TOLLIP – Toll interacting protein, Felis catus

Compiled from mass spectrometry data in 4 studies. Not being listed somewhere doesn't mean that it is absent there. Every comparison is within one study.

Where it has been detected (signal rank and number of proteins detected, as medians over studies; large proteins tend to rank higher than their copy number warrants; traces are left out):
- brain; rank 300 of 1300 (1 study)
- skeletal muscle; rank 990 of 2100 (1 study)
- oocytes; rank 1300 of 3200 (1 study)
- renal cortex; rank 1300 of 2600 (1 study)
- connective tissue; rank 1200 of 1800 (1 study)
- renal medulla; rank 1600 of 2400 (1 study)